Gallus gallus Dedicator of cytokinesis 8 (DOCK8)

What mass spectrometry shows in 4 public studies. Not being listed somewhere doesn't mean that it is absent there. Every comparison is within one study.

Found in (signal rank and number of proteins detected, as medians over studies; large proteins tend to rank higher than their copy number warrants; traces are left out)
bursa of Fabricius (Gallus gallus with Reticuloendotheliosis virus) | no. 280 of 5600 (1 study)
DT40 cells | no. 580 of 4100 (1 study)
liver | no. 2600 of 5300 (1 study)

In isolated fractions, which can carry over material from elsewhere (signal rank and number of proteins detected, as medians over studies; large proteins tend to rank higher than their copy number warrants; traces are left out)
DT40 cells, chromatin | no. 1200 of 4200 (1 study)

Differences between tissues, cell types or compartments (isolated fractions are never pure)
migrasomes (collagen) vs cell body [Gallus gallus embryo cells]: 1.7x lower (n=3)